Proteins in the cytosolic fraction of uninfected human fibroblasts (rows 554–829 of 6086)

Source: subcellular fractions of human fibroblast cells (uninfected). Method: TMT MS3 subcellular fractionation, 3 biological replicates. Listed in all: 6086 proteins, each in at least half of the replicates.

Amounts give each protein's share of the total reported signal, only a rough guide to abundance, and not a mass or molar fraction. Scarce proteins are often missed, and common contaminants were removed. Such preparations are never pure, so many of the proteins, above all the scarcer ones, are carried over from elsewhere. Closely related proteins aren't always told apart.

gene_name,protein,abundance (%),usual_location
TJP2,Tight junction protein 2,0.038,cell junction and adherens junction
TUBB2A,Tubulin beta-2A chain,0.038,cytoplasm and cytoskeleton
SERPINB8,Serpin B8,0.038,cytoplasm
DDX19B,ATP-dependent RNA helicase DDX19B,0.038,cytoplasm and nucleus
MAPRE1,Microtubule-associated protein RP/EB family member 1,0.037,cytoplasm and cytoskeleton
SNRNP200,U5 small nuclear ribonucleoprotein 200 kDa helicase,0.037,nucleus
SRP54,Signal recognition particle subunit SRP54,0.037,nucleus and cytoplasm
GOPC,Golgi-associated PDZ and coiled-coil motif-containing protein,0.037,cytoplasm and Golgi
RAB3GAP1,Rab3 GTPase-activating protein catalytic subunit,0.037,cytoplasm and endoplasmic reticulum
S100A4,Protein S100-A4,0.037,secreted and nucleus
CLUH,Clustered mitochondria protein homolog,0.037,cytoplasm and cytoplasmic granule
ARHGEF10,Rho guanine nucleotide exchange factor 10,0.037,
GANAB,Neutral alpha-glucosidase AB,0.037,endoplasmic reticulum and Golgi
USP7,Ubiquitin carboxyl-terminal hydrolase 7,0.037,nucleus and cytoplasm
HPRT1,Hypoxanthine-guanine phosphoribosyltransferase,0.037,cytoplasm
ENO2,Gamma-enolase,0.037,cytoplasm and cell membrane
SYNE1,Nesprin-1,0.037,nucleus and cytoplasm
PSME2,Proteasome activator complex subunit 2,0.037,
SNX1,Sorting nexin-1,0.037,endosome membrane and Golgi
ABCE1,ATP-binding cassette sub-family E member 1,0.037,cytoplasm and mitochondrion
LARP1,La-related protein 1,0.037,cytoplasm and cytoplasmic granule
ERC1,ELKS/Rab6-interacting/CAST family member 1,0.037,cytoplasm and cytoskeleton
CCDC6,Coiled-coil domain-containing protein 6,0.037,cytoplasm and cytoskeleton
NUTF2,Nuclear transport factor 2,0.037,cytoplasm and cytosol
UBE2L3,Ubiquitin-conjugating enzyme E2 L3,0.037,nucleus and cytoplasm
ARHGAP1,Rho GTPase-activating protein 1,0.037,cytoplasm
PDXDC1,Pyridoxal-dependent decarboxylase domain-containing protein 1,0.037,
INPPL1,"Phosphatidylinositol 3,4,5-trisphosphate 5-phosphatase 2",0.037,cytoplasm and cytosol
CYB5R2,NADH-cytochrome b5 reductase 2,0.036,
AHSA1,Activator of 90 kDa heat shock protein ATPase homolog 1,0.036,cytoplasm and cytosol
TRIP11,Thyroid receptor-interacting protein 11,0.036,Golgi and cytoplasm
PRPSAP1,Phosphoribosyl pyrophosphate synthase-associated protein 1,0.036,
BCAT1,"Branched-chain-amino-acid aminotransferase, cytosolic",0.036,cytoplasm
RPL5,Large ribosomal subunit protein uL18,0.036,cytoplasm and nucleus
ARMT1,Damage-control phosphatase ARMT1,0.036,
DUT,"Deoxyuridine 5'-triphosphate nucleotidohydrolase, mitochondrial",0.036,nucleus and mitochondrion
DNAJC7,DnaJ homolog subfamily C member 7,0.036,cytoplasm and nucleus
IPO4,Importin-4,0.036,cytoplasm and nucleus
PTPN11,Tyrosine-protein phosphatase non-receptor type 11,0.036,cytoplasm and nucleus
ERCC6L,DNA excision repair protein ERCC-6-like,0.036,chromosome and centromere
MTPN,Myotrophin,0.036,cytoplasm and nucleus
PITPNB,Phosphatidylinositol transfer protein beta isoform,0.036,Golgi and endoplasmic reticulum
PTPN23,Tyrosine-protein phosphatase non-receptor type 23,0.036,nucleus and cytoplasm
PPFIBP1,Liprin-beta-1,0.036,cytoplasm and cell cortex
SH3GL1,Endophilin-A2,0.036,cytoplasm and early endosome membrane
DPP9,Dipeptidyl peptidase 9,0.036,cytoplasm and cytosol
ADRM1,Proteasomal ubiquitin receptor ADRM1,0.036,cytoplasm and nucleus
HGS,Hepatocyte growth factor-regulated tyrosine kinase substrate,0.036,cytoplasm and early endosome membrane
MYO5A,Unconventional myosin-Va,0.036,
ARHGEF2,Rho guanine nucleotide exchange factor 2,0.036,cytoplasm and cytoskeleton
KLC2,Kinesin light chain 2,0.036,cytoplasm and cytoskeleton
PCM1,Pericentriolar material 1 protein,0.036,cytoplasm and cytoskeleton
EFL1,Elongation factor-like GTPase 1,0.036,
CCDC88A,Girdin,0.036,cell membrane and cytoplasm
DBNL,Drebrin-like protein,0.035,cytoplasm and cytoskeleton
PSMB6,Proteasome subunit beta type-6,0.035,cytoplasm and nucleus
EDC4,Enhancer of mRNA-decapping protein 4,0.035,cytoplasm and p-body
FAM114A2,Protein FAM114A2,0.035,
LGALS3,Galectin-3,0.035,cytoplasm and nucleus
EIF2S2,Eukaryotic translation initiation factor 2 subunit 2,0.035,cytoplasm and cytosol
PBK,Lymphokine-activated killer T-cell-originated protein kinase,0.035,
EIF3G,Eukaryotic translation initiation factor 3 subunit G,0.035,cytoplasm and nucleus
MICAL1,[F-actin]-monooxygenase MICAL1,0.035,cytoplasm and cytoskeleton
SH3BGRL3,SH3 domain-binding glutamic acid-rich-like protein 3,0.035,cytoplasm and cytosol
RPL4,Large ribosomal subunit protein uL4,0.035,cytoplasm
PAPSS1,Bifunctional 3'-phosphoadenosine 5'-phosphosulfate synthase 1,0.035,
CNOT1,CCR4-NOT transcription complex subunit 1,0.035,cytoplasm and p-body
PDXK,Pyridoxal kinase,0.035,cytoplasm and cytosol
ACBD3,Golgi resident protein GCP60,0.034,Golgi and mitochondrion
NEK9,Serine/threonine-protein kinase Nek9,0.034,cytoplasm and nucleus
CUTA,Protein CutA,0.034,
COPS5,COP9 signalosome complex subunit 5,0.034,cytoplasm and cytosol
RDX,Radixin,0.034,cell membrane and cytoplasm
ZPR1,Zinc finger protein ZPR1,0.034,nucleus and nucleolus
NIT2,Omega-amidase NIT2,0.034,cytoplasm
COPS2,COP9 signalosome complex subunit 2,0.034,cytoplasm and nucleus
YAP1,Transcriptional coactivator YAP1,0.034,cytoplasm and nucleus
EIF4H,Eukaryotic translation initiation factor 4H,0.034,cytoplasm and perinuclear region
NUDCD1,NudC domain-containing protein 1,0.034,cytoplasm and nucleus
USP24,Ubiquitin carboxyl-terminal hydrolase 24,0.034,
GMPPA,Mannose-1-phosphate guanylyltransferase regulatory subunit alpha,0.034,cytoplasm
KIFBP,KIF-binding protein,0.034,cytoplasm and cytoskeleton
ATP6V1C1,V-type proton ATPase subunit C 1,0.034,cytoplasmic vesicle and secretory vesicle
VPS35,Vacuolar protein sorting-associated protein 35,0.034,cytoplasm and membrane
EIF3M,Eukaryotic translation initiation factor 3 subunit M,0.034,cytoplasm
PMM2,Phosphomannomutase 2,0.034,cytoplasm
NAGK,N-acetyl-D-glucosamine kinase,0.034,
ITPA,Inosine triphosphate pyrophosphatase,0.033,cytoplasm
UMPS,Uridine 5'-monophosphate synthase,0.033,
CFL2,Cofilin-2,0.033,nucleus and cytoplasm
AP1B1,AP-1 complex subunit beta-1,0.033,Golgi and cytoplasmic vesicle
TBCB,Tubulin-folding cofactor B,0.033,cytoplasm and cytoskeleton
USP13,Ubiquitin carboxyl-terminal hydrolase 13,0.033,cytoplasm
HNRNPF,Heterogeneous nuclear ribonucleoprotein F,0.033,nucleus and nucleoplasm
FTO,Alpha-ketoglutarate-dependent dioxygenase FTO,0.033,nucleus and cytoplasm
OGT,UDP-N-acetylglucosamine--peptide N-acetylglucosaminyltransferase 110 kDa subunit,0.033,nucleus and cytoplasm
AHCYL2,Adenosylhomocysteinase 3,0.033,cytoplasm and microsome
AGL,Glycogen debranching enzyme,0.033,cytoplasm
DDX1,ATP-dependent RNA helicase DDX1,0.033,nucleus and cytoplasm
AKAP11,A-kinase anchor protein 11,0.033,cytoplasm and cytoskeleton
ARPC1B,Actin-related protein 2/3 complex subunit 1B,0.033,cytoplasm and cytoskeleton
SRI,Sorcin,0.033,cytoplasm and sarcoplasmic reticulum membrane
FAF1,FAS-associated factor 1,0.033,nucleus
SKP1,S-phase kinase-associated protein 1,0.033,
HEBP1,Heme-binding protein 1,0.033,cytoplasm
PSMD4,26S proteasome non-ATPase regulatory subunit 4,0.033,
PPP2CB,Serine/threonine-protein phosphatase 2A catalytic subunit beta isoform,0.033,cytoplasm and nucleus
EIF3L,Eukaryotic translation initiation factor 3 subunit L,0.033,cytoplasm
MYO6,Unconventional myosin-VI,0.033,Golgi and nucleus
EHD1,EH domain-containing protein 1,0.033,recycling endosome membrane and early endosome membrane
GET3,ATPase GET3,0.033,cytoplasm and endoplasmic reticulum
EFHD2,EF-hand domain-containing protein D2,0.033,membrane raft
ANKFY1,Rabankyrin-5,0.033,cytoplasm and endosome membrane
NXN,Nucleoredoxin,0.033,cytoplasm and cytosol
CRKL,Crk-like protein,0.033,
TACC3,Transforming acidic coiled-coil-containing protein 3,0.033,cytoplasm and cytoskeleton
RPS2,Small ribosomal subunit protein uS5,0.033,cytoplasm and nucleus
PPP4R1,Serine/threonine-protein phosphatase 4 regulatory subunit 1,0.033,
NUP214,Nuclear pore complex protein Nup214,0.032,nucleus and nuclear pore complex
HDLBP,Vigilin,0.032,cytoplasm and nucleus
LRP1,Prolow-density lipoprotein receptor-related protein 1,0.032,cell membrane and membrane
PTPN12,Tyrosine-protein phosphatase non-receptor type 12,0.032,cytoplasm and cell junction
DBI,Acyl-CoA-binding protein,0.032,endoplasmic reticulum and Golgi
PSMA2,Proteasome subunit alpha type-2,0.032,cytoplasm and nucleus
CLIP2,CAP-Gly domain-containing linker protein 2,0.032,cytoplasm and cytoskeleton
HK1,Hexokinase-1,0.032,mitochondrion and cytoplasm
STK10,Serine/threonine-protein kinase 10,0.032,cell membrane
SRP72,Signal recognition particle subunit SRP72,0.032,cytoplasm and endoplasmic reticulum
EIF3J,Eukaryotic translation initiation factor 3 subunit J,0.032,cytoplasm
EIF2B3,Translation initiation factor eIF2B subunit gamma,0.032,cytoplasm and cytosol
SND1,Staphylococcal nuclease domain-containing protein 1,0.032,cytoplasm and nucleus
TPR,Nucleoprotein TPR,0.032,nucleus and nuclear pore complex
ANKHD1,Ankyrin repeat and KH domain-containing protein 1,0.032,cytoplasm
NRBP1,Nuclear receptor-binding protein,0.032,cytoplasm and cell cortex
TBCA,Tubulin-specific chaperone A,0.032,cytoplasm and cytoskeleton
EIF2S3,Eukaryotic translation initiation factor 2 subunit 3,0.032,cytoplasm and cytosol
PRMT1,Protein arginine N-methyltransferase 1,0.032,nucleus and nucleoplasm
EIF3H,Eukaryotic translation initiation factor 3 subunit H,0.032,cytoplasm
ADSL,Adenylosuccinate lyase,0.032,
PHLDB1,Pleckstrin homology-like domain family B member 1,0.032,
DNAJA2,DnaJ homolog subfamily A member 2,0.032,membrane
MON2,Protein MON2 homolog,0.032,early endosome membrane
SYNCRIP,Heterogeneous nuclear ribonucleoprotein Q,0.032,cytoplasm and microsome
NUDT5,ADP-sugar pyrophosphatase,0.032,nucleus
SRP68,Signal recognition particle subunit SRP68,0.032,cytoplasm and nucleus
RPAP3,RNA polymerase II-associated protein 3,0.032,
CLASP1,CLIP-associating protein 1,0.032,cytoplasm and cytoskeleton
CDC42,Cell division control protein 42 homolog,0.032,cell membrane and cytoplasm
ABCF2,ATP-binding cassette sub-family F member 2,0.031,
VBP1,Prefoldin subunit 3,0.031,cytoplasm and nucleus
PPP2R5D,Serine/threonine-protein phosphatase 2A 56 kDa regulatory subunit delta isoform,0.031,cytoplasm and nucleus
DAB2,Disabled homolog 2,0.031,cytoplasm and cytoplasmic vesicle
MICAL3,[F-actin]-monooxygenase MICAL3,0.031,cytoplasm and cell cortex
CRABP2,Cellular retinoic acid-binding protein 2,0.031,cytoplasm and endoplasmic reticulum
CRYBG3,Very large A-kinase anchor protein,0.031,
SUB1,Activated RNA polymerase II transcriptional coactivator p15,0.031,nucleus
RACK1,Small ribosomal subunit protein RACK1,0.031,cell membrane and cytoplasm
CARM1,Histone-arginine methyltransferase CARM1,0.031,nucleus and cytoplasm
FABP5,Fatty acid-binding protein 5,0.031,cytoplasm and nucleus
NFKB2,Nuclear factor NF-kappa-B p100 subunit,0.031,nucleus and cytoplasm
VAT1,Synaptic vesicle membrane protein VAT-1 homolog,0.031,cytoplasm and mitochondrion
PRPS2,Ribose-phosphate pyrophosphokinase 2,0.031,
FKBP10,Peptidyl-prolyl cis-trans isomerase FKBP10,0.031,endoplasmic reticulum
SQSTM1,Sequestosome-1,0.031,cytoplasmic vesicle and autophagosome
COPE,Coatomer subunit epsilon,0.031,cytoplasm and Golgi
OSBP,Oxysterol-binding protein 1,0.031,cytoplasm and cytosol
TRIM16,Tripartite motif-containing protein 16,0.031,cytoplasm
ILK,Scaffold protein ILK,0.031,cell junction and focal adhesion
MYCBP2,E3 ubiquitin-protein ligase MYCBP2,0.031,nucleus and cell projection
OSBPL3,Oxysterol-binding protein-related protein 3,0.031,endoplasmic reticulum and cytoplasm
ARIH1,E3 ubiquitin-protein ligase ARIH1,0.03,cytoplasm and nucleus
NAA10,N-alpha-acetyltransferase 10,0.03,cytoplasm and nucleus
TBCD,Tubulin-specific chaperone D,0.03,cell junction and tight junction
PSMB5,Proteasome subunit beta type-5,0.03,cytoplasm and nucleus
PRKAR2A,cAMP-dependent protein kinase type II-alpha regulatory subunit,0.03,cytoplasm and cell membrane
DDT,D-dopachrome decarboxylase,0.03,cytoplasm
HSPA4L,Heat shock 70 kDa protein 4L,0.03,cytoplasm and nucleus
RUFY1,RUN and FYVE domain-containing protein 1,0.03,early endosome membrane
CD2AP,CD2-associated protein,0.03,cytoplasm and cytoskeleton
TWF2,Twinfilin-2,0.03,cytoplasm and cytoskeleton
DYNC1I2,Cytoplasmic dynein 1 intermediate chain 2,0.03,cytoplasm and cytoskeleton
PSMB7,Proteasome subunit beta type-7,0.03,cytoplasm and nucleus
DRG2,Developmentally-regulated GTP-binding protein 2,0.03,nucleus and cytoplasm
SASH1,SAM and SH3 domain-containing protein 1,0.03,cytoplasm
KPNA1,Importin subunit alpha-5,0.03,cytoplasm and nucleus
KPNA2,Importin subunit alpha-1,0.03,cytoplasm and nucleus
TBCE,Tubulin-specific chaperone E,0.03,cytoplasm and cytoskeleton
IPO9,Importin-9,0.03,cytoplasm and nucleus
PREPL,Prolyl endopeptidase-like,0.03,cytoplasm and cytosol
USP4,Ubiquitin carboxyl-terminal hydrolase 4,0.03,cytoplasm and nucleus
SACS,Sacsin,0.03,cytoplasm
EIF3F,Eukaryotic translation initiation factor 3 subunit F,0.03,cytoplasm
EIF2B1,Translation initiation factor eIF2B subunit alpha,0.03,cytoplasm and cytosol
ADD1,Alpha-adducin,0.03,cytoplasm and cytoskeleton
RPS4X,"Small ribosomal subunit protein eS4, X isoform",0.03,cytoplasm and nucleus
GAK,Cyclin-G-associated kinase,0.03,cytoplasm and perinuclear region
STAM,Signal transducing adapter molecule 1,0.03,cytoplasm and early endosome membrane
FRYL,Protein furry homolog-like,0.03,
FAM120A,Constitutive coactivator of PPAR-gamma-like protein 1,0.03,cytoplasm and cell membrane
UBE2V1,Ubiquitin-conjugating enzyme E2 variant 1,0.03,nucleus
POLR2B,DNA-directed RNA polymerase II subunit RPB2,0.03,nucleus
CDV3,Protein CDV3 homolog,0.03,cytoplasm
SUPT6H,Transcription elongation factor SPT6,0.03,nucleus
SYAP1,Synapse-associated protein 1,0.03,cytoplasm and perinuclear region
AACS,Acetoacetyl-CoA synthetase,0.03,cytoplasm and cytosol
PLAA,Phospholipase A-2-activating protein,0.03,nucleus and cytoplasm
CIP2A,Protein CIP2A,0.03,cytoplasm and chromosome
LIMA1,LIM domain and actin-binding protein 1,0.03,cytoplasm and cell junction
RIPOR1,Rho family-interacting cell polarization regulator 1,0.03,cytoplasm and Golgi
UBQLN2,Ubiquilin-2,0.03,cytoplasm and nucleus
PRKCSH,Glucosidase 2 subunit beta,0.029,endoplasmic reticulum
EIF3E,Eukaryotic translation initiation factor 3 subunit E,0.029,cytoplasm and nucleus
CAPZA2,F-actin-capping protein subunit alpha-2,0.029,
HNRNPA2B1,Heterogeneous nuclear ribonucleoproteins A2/B1,0.029,nucleus and nucleoplasm
PSMB1,Proteasome subunit beta type-1,0.029,cytoplasm and nucleus
FAH,Fumarylacetoacetase,0.029,
NCAPG,Condensin complex subunit 3,0.029,nucleus and cytoplasm
EIF2S1,Eukaryotic translation initiation factor 2 subunit 1,0.029,cytoplasm and stress granule
DHFR,Dihydrofolate reductase,0.029,mitochondrion and cytoplasm
NDRG1,Protein NDRG1,0.029,cytoplasm and cytosol
DNAJA1,DnaJ homolog subfamily A member 1,0.029,membrane and cytoplasm
MTAP,S-methyl-5'-thioadenosine phosphorylase,0.029,cytoplasm and nucleus
ARL3,ADP-ribosylation factor-like protein 3,0.029,Golgi and cytoplasm
ZW10,Centromere/kinetochore protein zw10 homolog,0.029,cytoplasm and endoplasmic reticulum
RPA1,Replication protein A 70 kDa DNA-binding subunit,0.029,nucleus and pml body
GALK1,Galactokinase,0.029,
PITPNA,Phosphatidylinositol transfer protein alpha isoform,0.029,cytoplasm and nucleus
PLPBP,Pyridoxal phosphate homeostasis protein,0.029,
UBR7,Putative E3 ubiquitin-protein ligase UBR7,0.029,
XRN1,5'-3' exoribonuclease 1,0.029,cytoplasm
RASA1,Ras GTPase-activating protein 1,0.029,cytoplasm
FHIP2A,FHF complex subunit HOOK interacting protein 2A,0.029,
DTYMK,Thymidylate kinase,0.029,
GRHPR,Glyoxylate reductase/hydroxypyruvate reductase,0.029,
NNMT,Nicotinamide N-methyltransferase,0.029,cytoplasm
AFG2A,ATPase family gene 2 protein homolog A,0.029,cytoplasm and mitochondrion
TSNAX,Translin-associated protein X,0.029,cytoplasm and perinuclear region
MPI,Mannose-6-phosphate isomerase,0.029,cytoplasm
TACC1,Transforming acidic coiled-coil-containing protein 1,0.029,cytoplasm and nucleus
SSRP1,FACT complex subunit SSRP1,0.028,nucleus and nucleolus
OGFOD1,Prolyl 3-hydroxylase OGFOD1,0.028,cytoplasm and nucleus
PPP1CA,Serine/threonine-protein phosphatase PP1-alpha catalytic subunit,0.028,cytoplasm and nucleus
CASP3,Caspase-3,0.028,cytoplasm
NCAPH,Condensin complex subunit 2,0.028,nucleus and cytoplasm
DYNLRB1,Dynein light chain roadblock-type 1,0.028,cytoplasm and cytoskeleton
TPM2,Tropomyosin beta chain,0.028,cytoplasm and cytoskeleton
GBP1,Guanylate-binding protein 1,0.028,cytoplasmic vesicle membrane and Golgi
MTCL1,Microtubule cross-linking factor 1,0.028,lateral cell membrane and apical cell membrane
SH3BGRL,Adapter SH3BGRL,0.028,cytoplasm and cytosol
AHCYL1,S-adenosylhomocysteine hydrolase-like protein 1,0.028,endoplasmic reticulum and cytoplasm
RAB1A,Ras-related protein Rab-1A,0.028,Golgi and endoplasmic reticulum
UNC45A,Protein unc-45 homolog A,0.028,cytoplasm and perinuclear region
PPME1,Protein phosphatase methylesterase 1,0.028,
IMPA1,Inositol monophosphatase 1,0.028,cytoplasm
LTN1,E3 ubiquitin-protein ligase listerin,0.028,cytoplasm and cytosol
DNAJB1,DnaJ homolog subfamily B member 1,0.028,cytoplasm and nucleus
G3BP1,Ras GTPase-activating protein-binding protein 1,0.028,cytoplasm and cytosol
EHBP1L1,EH domain-binding protein 1-like protein 1,0.028,endosome
SORD,Sorbitol dehydrogenase,0.028,mitochondrion and cell projection
DOCK7,Dedicator of cytokinesis protein 7,0.028,cell projection and axon
ADA,Adenosine deaminase,0.028,cell membrane and cell junction
HOOK3,Protein Hook homolog 3,0.028,cytoplasm and cytoskeleton
ABRAXAS2,BRISC complex subunit Abraxas 2,0.028,cytoplasm and nucleus
MT2A,Metallothionein-2,0.028,
AIP,AH receptor-interacting protein,0.028,cytoplasm
MALT1,Mucosa-associated lymphoid tissue lymphoma translocation protein 1,0.028,cytoplasm and perinuclear region
PCBP3,Poly(rC)-binding protein 3,0.028,cytoplasm
PALM2AKAP2,PALM2-AKAP2 fusion protein,0.028,apical cell membrane
TRIP10,Cdc42-interacting protein 4,0.028,cytoplasm and cytoskeleton
MTOR,Serine/threonine-protein kinase mTOR,0.028,lysosome and endoplasmic reticulum
TBC1D15,TBC1 domain family member 15,0.028,cytoplasm
ATOX1,Copper transport protein ATOX1,0.028,
DCTN4,Dynactin subunit 4,0.028,cytoplasm and cytoskeleton
PPID,Peptidyl-prolyl cis-trans isomerase D,0.028,cytoplasm and nucleus
ILF3,Interleukin enhancer-binding factor 3,0.027,nucleus and nucleolus
REXO2,"Oligoribonuclease, mitochondrial",0.027,mitochondrion and cytoplasm